## Protein abundance in Hsp90β-knockout human HEK293T cells re-expressing HA-tagged wild-type Hsp90β [1-265 of 4510]

Human HEK293T cells lacking endogenous Hsp90β were transiently transfected with HA-tagged wild-type Hsp90β and grown in heavy-isotope SILAC medium. Whole-cell NP40 lysates were digested and analysed by mass spectrometry. Hsp90β is a constitutively expressed cytosolic chaperone that folds, stabilizes and regulates hundreds of client proteins together with co-chaperones such as Hsp70.

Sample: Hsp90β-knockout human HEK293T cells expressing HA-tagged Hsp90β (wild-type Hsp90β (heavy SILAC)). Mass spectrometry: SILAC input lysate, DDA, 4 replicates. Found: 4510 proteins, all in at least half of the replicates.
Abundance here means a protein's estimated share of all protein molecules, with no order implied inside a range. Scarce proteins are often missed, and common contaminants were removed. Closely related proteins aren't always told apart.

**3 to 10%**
gene,name
HSP90AB1,Heat shock protein HSP 90-beta

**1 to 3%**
gene_name,description
ACTG1,"Actin, cytoplasmic 2"
CKB,Creatine kinase B-type
EEF1A1/EEF1A1P5,Elongation factor 1-alpha 1
ENO1,Alpha-enolase
GAPDH,Glyceraldehyde-3-phosphate dehydrogenase
HSPA1B/HSPA1A,Heat shock 70 kDa protein 1B
PPIA,Peptidyl-prolyl cis-trans isomerase A
TUBA1B,Tubulin alpha-1B chain
TUBB,Tubulin beta chain

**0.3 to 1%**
gene,protein
ALDOA,Fructose-bisphosphate aldolase A
ATP5F1B,"ATP synthase F(1) complex subunit beta, mitochondrial"
CALM3/CALM2/CALM1,Calmodulin-3
CFL1,Cofilin-1
DBI,Acyl-CoA-binding protein
EEF2,Elongation factor 2
EIF5A,Eukaryotic translation initiation factor 5A-1
GLO1,Lactoylglutathione lyase
GSTP1,Glutathione S-transferase P
HINT1,Adenosine 5'-monophosphoramidase HINT1
HMGB1/HMGB1P1,High mobility group protein B1
HSP90AA1,Heat shock protein HSP 90-alpha
HSPA8,Heat shock cognate 71 kDa protein
HSPD1,"60 kDa heat shock protein, mitochondrial"
HSPE1,"10 kDa heat shock protein, mitochondrial"
LDHA,L-lactate dehydrogenase A chain
LDHB,L-lactate dehydrogenase B chain
MIF,Macrophage migration inhibitory factor
MTPN,Myotrophin
NME2,Nucleoside diphosphate kinase B
NPM1,Nucleophosmin
PARK7,Parkinson disease protein 7
PEBP1,Phosphatidylethanolamine-binding protein 1
PFN1,Profilin-1
PGAM1,Phosphoglycerate mutase 1
PGK1,Phosphoglycerate kinase 1
PRDX1,Peroxiredoxin-1
PRDX2,Peroxiredoxin-2
PRDX6,Peroxiredoxin-6
RANBP1,Ran-specific GTPase-activating protein
RPLP1,Large ribosomal subunit protein P1
RPLP2,Large ribosomal subunit protein P2
RPS14,Small ribosomal subunit protein uS11
SET,Protein SET
SOD1,Superoxide dismutase [Cu-Zn]
TAGLN2,Transgelin-2
TPI1,Triosephosphate isomerase
TXN,Thioredoxin
UCHL1,Ubiquitin carboxyl-terminal hydrolase isozyme L1
YWHAE,14-3-3 protein epsilon
YWHAZ,14-3-3 protein zeta/delta

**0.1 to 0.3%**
gene_name,name
ABRACL,Costars family protein ABRACL
ACTC1/ACTG2/ACTA1/…,"Actin, alpha cardiac muscle 1"
AHCY,Adenosylhomocysteinase
ANP32A,Acidic leucine-rich nuclear phosphoprotein 32 family member A
ANP32B,Acidic leucine-rich nuclear phosphoprotein 32 family member B
ANXA5,Annexin A5
ARF1/ARF3,ADP-ribosylation factor 1
ARHGDIA,Rho GDP-dissociation inhibitor 1
ATOX1,Copper transport protein ATOX1
ATP5F1A,"ATP synthase F(1) complex subunit alpha, mitochondrial"
ATP5F1D,"ATP synthase F(1) complex subunit delta, mitochondrial"
BTF3,Transcription factor BTF3
C1QBP,"Complement component 1 Q subcomponent-binding protein, mitochondrial"
CACYBP,Calcyclin-binding protein
CALR,Calreticulin
CANX,Calnexin
CAPZA1,F-actin-capping protein subunit alpha-1
CCT2,T-complex protein 1 subunit beta
CCT3,T-complex protein 1 subunit gamma
CCT4,T-complex protein 1 subunit delta
CCT5,T-complex protein 1 subunit epsilon
CCT6A,T-complex protein 1 subunit zeta
CCT7,T-complex protein 1 subunit eta
CCT8,T-complex protein 1 subunit theta
CS,"Citrate synthase, mitochondrial"
CSTB,Cystatin-B
CYB5B,Cytochrome b5 type B
CYCS,Cytochrome c
DDT/DDTL,D-dopachrome decarboxylase
EEF1B2,Elongation factor 1-beta
EEF1D,Elongation factor 1-delta
EEF1G,Elongation factor 1-gamma
EIF1,Eukaryotic translation initiation factor 1
EIF4A1,Eukaryotic initiation factor 4A-I
FKBP1A,Peptidyl-prolyl cis-trans isomerase FKBP1A
GDI2,Rab GDP dissociation inhibitor beta
GPI,Glucose-6-phosphate isomerase
HNRNPA1/HNRNPA1L2,Heterogeneous nuclear ribonucleoprotein A1
HNRNPF,Heterogeneous nuclear ribonucleoprotein F
HNRNPK,Heterogeneous nuclear ribonucleoprotein K
HPRT1,Hypoxanthine-guanine phosphoribosyltransferase
HSP90B1,Endoplasmin
HSPA5,Endoplasmic reticulum chaperone BiP
HSPA9,"Stress-70 protein, mitochondrial"
IMPDH2,Inosine-5'-monophosphate dehydrogenase 2
KPNA2,Importin subunit alpha-1
KPNB1,Importin subunit beta-1
MDH1,"Malate dehydrogenase, cytoplasmic"
MDH2,"Malate dehydrogenase, mitochondrial"
MTHFD1,"C-1-tetrahydrofolate synthase, cytoplasmic"
MYL6,Myosin light chain 6
NAP1L1,Nucleosome assembly protein 1-like 1
NAP1L4,Nucleosome assembly protein 1-like 4
NCL,Nucleolin
NUDC,Nuclear migration protein nudC
NUTF2,Nuclear transport factor 2
P4HB,Protein disulfide-isomerase
PAFAH1B2,Platelet-activating factor acetylhydrolase IB subunit alpha2
PCBP1,Poly(rC)-binding protein 1
PCMT1,Protein-L-isoaspartate(D-aspartate) O-methyltransferase
PCNA,Proliferating cell nuclear antigen
PDIA3,Protein disulfide-isomerase A3
PDIA6,Protein disulfide-isomerase A6
PGRMC1,Membrane-associated progesterone receptor component 1
PHB1,Prohibitin 1
PHGDH,D-3-phosphoglycerate dehydrogenase
PKM,Pyruvate kinase PKM
PLS3,Plastin-3
PPA1,Inorganic pyrophosphatase
PRDX3,"Thioredoxin-dependent peroxide reductase, mitochondrial"
PRDX4,Peroxiredoxin-4
PSMA5,Proteasome subunit alpha type-5
PSMB2,Proteasome subunit beta type-2
PTGES3,Prostaglandin E synthase 3
RAN,GTP-binding nuclear protein Ran
RBBP7,Histone-binding protein RBBP7
RHOA,Transforming protein RhoA
RPL10A,Large ribosomal subunit protein uL1
RPL12,Large ribosomal subunit protein uL11
RPL15,Large ribosomal subunit protein eL15
RPL17,Large ribosomal subunit protein uL22
RPL18,Large ribosomal subunit protein eL18
RPL19,Large ribosomal subunit protein eL19
RPL23A,Large ribosomal subunit protein uL23
RPL24,Large ribosomal subunit protein eL24
RPL27A,Large ribosomal subunit protein uL15
RPL36,Large ribosomal subunit protein eL36
RPL4,Large ribosomal subunit protein uL4
RPL5,Large ribosomal subunit protein uL18
RPL6,Large ribosomal subunit protein eL6
RPL7,Large ribosomal subunit protein uL30
RPL7A,Large ribosomal subunit protein eL8
RPL8,Large ribosomal subunit protein uL2
RPS10,Small ribosomal subunit protein eS10
RPS11,Small ribosomal subunit protein uS17
RPS12,Small ribosomal subunit protein eS12
RPS13,Small ribosomal subunit protein uS15
RPS15,Small ribosomal subunit protein uS19
RPS17,Small ribosomal subunit protein eS17
RPS18,Small ribosomal subunit protein uS13
RPS19,Small ribosomal subunit protein eS19
RPS2,Small ribosomal subunit protein uS5
RPS20,Small ribosomal subunit protein uS10
RPS21,Small ribosomal subunit protein eS21
RPS25,Small ribosomal subunit protein eS25
RPS27,Small ribosomal subunit protein eS27
RPS27A,Ubiquitin-ribosomal protein eS31 fusion protein
RPS28,Small ribosomal subunit protein eS28
RPS29,Small ribosomal subunit protein uS14
RPS3A,Small ribosomal subunit protein eS1
RPS4X,"Small ribosomal subunit protein eS4, X isoform"
RPS5,Small ribosomal subunit protein uS7
RPS7,Small ribosomal subunit protein eS7
RPS8,Small ribosomal subunit protein eS8
RPSA,Small ribosomal subunit protein uS2
S100A11,Protein S100-A11
SLC25A5,ADP/ATP translocase 2
SNRPG/SNRPGP15,Small nuclear ribonucleoprotein G
SSB,Lupus La protein
SSBP1,"Single-stranded DNA-binding protein, mitochondrial"
ST13/ST13P5/ST13P4,Hsc70-interacting protein
STIP1,Stress-induced-phosphoprotein 1
SUMO2/SUMO4,Small ubiquitin-related modifier 2
TBCA,Tubulin-specific chaperone A
TKT,Transketolase
TMSB10,Thymosin beta-10
TPM3,Tropomyosin 3
TPT1,Translationally-controlled tumor protein
TUBB2B,Tubulin beta-2B chain
TUBB4B,Tubulin beta-4B chain
UBA1,Ubiquitin-like modifier-activating enzyme 1
UBE2D3,Ubiquitin-conjugating enzyme E2 D3
UBE2L3,Ubiquitin-conjugating enzyme E2 L3
UBE2N,Ubiquitin-conjugating enzyme E2 N
VCP,Transitional endoplasmic reticulum ATPase
YWHAB,14-3-3 protein beta/alpha
YWHAQ,14-3-3 protein theta

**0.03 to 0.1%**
gene,protein
AHSA1,Activator of 90 kDa heat shock protein ATPase homolog 1
AK2,"Adenylate kinase 2, mitochondrial"
APEX1,DNA repair nuclease/redox regulator APEX1
APRT,Adenine phosphoribosyltransferase
ATIC,Bifunctional purine biosynthesis protein ATIC
ATP1B3,Sodium/potassium-transporting ATPase subunit beta-3
ATP5PD,"ATP synthase peripheral stalk subunit d, mitochondrial"
BANF1,Barrier-to-autointegration factor
BSG,Basigin
CALU,Calumenin
CBR1,Carbonyl reductase [NADPH] 1
CLIC1,Chloride intracellular channel protein 1
COX5A,"Cytochrome c oxidase subunit 5A, mitochondrial"
CUTA,Protein CutA
DDX39B,Spliceosome RNA helicase DDX39B
DNAJA1,DnaJ homolog subfamily A member 1
DNPH1,5-hydroxymethyl-dUMP N-hydrolase
EIF3F,Eukaryotic translation initiation factor 3 subunit F
ELOC,Elongin-C
ERP29,Endoplasmic reticulum resident protein 29
FAU,Ubiquitin-like FUBI-ribosomal protein eS30 fusion protein
FH,"Fumarate hydratase, mitochondrial"
FHL1,Four and a half LIM domains protein 1
FKBP3,Peptidyl-prolyl cis-trans isomerase FKBP3
GLRX3,Glutaredoxin-3
GOT2,"Aspartate aminotransferase, mitochondrial"
GRHPR,Glyoxylate reductase/hydroxypyruvate reductase
GSTO1,Glutathione S-transferase omega-1
HMGB2,High mobility group protein B2
HNRNPA2B1,Heterogeneous nuclear ribonucleoproteins A2/B1
HNRNPD,Heterogeneous nuclear ribonucleoprotein D0
HSD17B10,3-hydroxyacyl-CoA dehydrogenase type-2
HSPA6,Heat shock 70 kDa protein 6
HSPB1,Heat shock protein beta-1
LSM3,U6 snRNA-associated Sm-like protein LSm3
MAPRE1,Microtubule-associated protein RP/EB family member 1
MARCKS,Myristoylated alanine-rich C-kinase substrate
NACA,Nascent polypeptide-associated complex subunit alpha
NASP,Nuclear autoantigenic sperm protein
NUDT5,ADP-sugar pyrophosphatase
PABPC1,Polyadenylate-binding protein 1
PAICS,Bifunctional phosphoribosylaminoimidazole carboxylase/phosphoribosylaminoimidazole succinocarboxamide synthetase
PCBD1,Pterin-4-alpha-carbinolamine dehydratase
PCBP2,Poly(rC)-binding protein 2
PPIB,Peptidyl-prolyl cis-trans isomerase B
PPP2R1A,Serine/threonine-protein phosphatase 2A 65 kDa regulatory subunit A alpha isoform
PRDX5,"Peroxiredoxin-5, mitochondrial"
PSMA2,Proteasome subunit alpha type-2
PSMA7,Proteasome subunit alpha type-7
PSMB6,Proteasome subunit beta type-6
PSMD7,26S proteasome non-ATPase regulatory subunit 7
RAB7A,Ras-related protein Rab-7a
RACK1,Small ribosomal subunit protein RACK1
RANGAP1,Ran GTPase-activating protein 1
RCN1,Reticulocalbin-1
RPL10,Large ribosomal subunit protein uL16
RPL13,Large ribosomal subunit protein eL13
RPL21,Large ribosomal subunit protein eL21
RPL26,Large ribosomal subunit protein uL24
RPL29,Large ribosomal subunit protein eL29
RPL3,Large ribosomal subunit protein uL3
RPL31,Large ribosomal subunit protein eL31
RPLP0/RPLP0P6,Large ribosomal subunit protein uL10
RPS15A,Small ribosomal subunit protein uS8
RPS9,Small ribosomal subunit protein uS4
SAR1A,Small COPII coat GTPase SAR1A
SERBP1,SERPINE1 mRNA-binding protein 1
SPCS1,Signal peptidase complex subunit 1
STMN1,Stathmin
STRAP,Serine-threonine kinase receptor-associated protein
TALDO1,Transaldolase
TCP1,T-complex protein 1 subunit alpha
TUFM,"Elongation factor Tu, mitochondrial"
UBE2V1,Ubiquitin-conjugating enzyme E2 variant 1
XRCC5,X-ray repair cross-complementing protein 5
XRCC6,X-ray repair cross-complementing protein 6
YBX1,Y-box-binding protein 1

Hsp90β ranks first, as expected for a transfected, overexpressed protein, and it sits above highly abundant housekeeping proteins such as cytoplasmic actin, GAPDH and tubulins. Other chaperones are prominent, including Hsp70 (HSPA1A/B), Hsc70 (HSPA8), the mitochondrial HSPD1/HSPE1 pair and some Hsp90α. Creatine kinase B and UCHL1 rank high, consistent with the neuronal-like expression profile of HEK293-derived cells.